Protein YIPF1 (Yipf1) in Mus musculus

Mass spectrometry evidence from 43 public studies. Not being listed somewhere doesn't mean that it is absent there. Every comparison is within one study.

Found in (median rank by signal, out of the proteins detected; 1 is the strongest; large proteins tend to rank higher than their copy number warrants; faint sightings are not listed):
- intestinal epithelial cells — #2100 of 7300 (1 study)
- small intestine epithelium — #1700 of 4900 (1 study)
- spinal cord stem cell cultures — #3100 of 7700 (1 study)
- colon epithelium (Mus musculus with Citrobacter rodentium) — #3000 of 6300 (1 study)
- gonadal white adipocytes — #3400 of 7600 (1 study)
- cortical neurons — #3200 of 6900 (1 study)
- small intestine — #3200 of 6900 (1 study)
- proximal colon — #3000 of 5900 (1 study)
- colon epithelial cells — #3100 of 5800 (4 studies, 1800 to 5300)
- kidney tubules — #3200 of 6100 (2 studies, 3100 to 3300)
- pancreas — #3800 of 7400 (2 studies, 3000 to 4600)
- lung — #4600 of 9700 (1 study)
- hepatoma cells — #4300 of 8600 (1 study)
- BV-2 cells — #4300 of 8100 (1 study)
- microglia — #4100 of 7000 (1 study)
- liver — #4100 of 6900 (2 studies, 3700 to 4400)
- colon — #4700 of 8800 (3 studies, 3900 to 6300)
- CD8+ T cells — #4400 of 7700 (1 study)
- B16-F10 cells — #4300 of 7400 (1 study)
- distal colon — #4000 of 6000 (1 study)
- liver sinusoidal endothelial cells — #4300 of 6500 (1 study)
- hippocampus — #4500 of 6800 (1 study)
- cortex — #4500 of 6700 (1 study)
- thoracic aorta — #4900 of 7900 (1 study)
- primary neurons — #5300 of 9200 (1 study)
- ML-1 cells — #4700 of 7000 (1 study)
- IMG microglial cells — #5100 of 8100 (1 study)
- subcutaneous adipose tissue — #5500 of 8700 (1 study)
- visceral adipose tissue — #5600 of 8700 (1 study)
- brown adipose tissue — #5500 of 7900 (1 study)

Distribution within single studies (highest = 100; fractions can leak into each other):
- 4-cell embryo 100, morula 75, late 2-cell embryo 66, late 1-cell embryo 60, down to MII oocytes 35
- fractions of 4T1 cells: 2800 g pellet 100, motile vesicles 62, large extracellular vesicles 58, blebbisomes 56, down to small extracellular vesicles 41

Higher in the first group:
- primary B cells from mouse lymph nodes, activated in culture | LPS + IL-4 stimulation vs naive | quantified only in LPS + IL-4 (n=3)
- primary CD4+ T cells from mice transduced with an empty vector | CD3/CD28 activation for 24 h vs non-stimulated, empty vector | 1.8× (n=4)
- primary CD4+ T cells from mice transduced with an empty vector | CD3/CD28 activation for 48 h vs non-stimulated, empty vector | 1.8× (n=4)
- CD8+ T cells from wild-type mice | CD3/CD28 stimulation for 48 h vs not stimulated, Foxk1 knockout | 2.5× (n=4)
- EpCAM+ colonic epithelial cells sorted from distal colon of C57BL/6 mice | wild-type C. rodentium-attached cells (6 dpi) vs uninfected | 1.7× (n=3)
- EpCAM+ colonic epithelial cells sorted from distal colon of C57BL/6 mice | CRM12 C. rodentium-attached cells (6 dpi) vs uninfected | 1.7× (n=3)
- cytoplasmic fraction of livers from 3-month-old C57BL/6 mice | hepatocyte-specific Atg7 knockout vs control | 2.5×
- cultured primary mouse mast cells | IL-4 and IL-33 vs untreated | quantified only in IL-4 + IL-33 (n=4)
- cultured primary mouse mast cells | IgE, IL-4 and IL-33 vs untreated | quantified only in IgE + IL-4 + IL-33 (n=4)

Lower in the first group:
- isolated colonic epithelial cells of mice | epithelial Dhps deletion vs floxed control, both infected with Citrobacter rodentium | 2.1× (n=3)
- allograft tumors of mouse melanoma cells grown in C57BL/6 mice | Ndufs4 knockout vs non-targeting control | 3.3× (n=4)
- proximal colon of mice | treated vs untreated | 2.4× (n=8)

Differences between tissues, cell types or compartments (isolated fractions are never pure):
- extracellular vesicles from mouse 4T1 breast cancer cells | MoVes vs small EVs | 1.7× higher (n=3)

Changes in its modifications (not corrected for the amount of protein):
- S61 phosphorylation (Q91VU1): mouse NIH3T3 cell clones stably expressing human Erk1 | day 3 vs day 1 after plating, Erk1 R84H | 2.1× higher (n=3)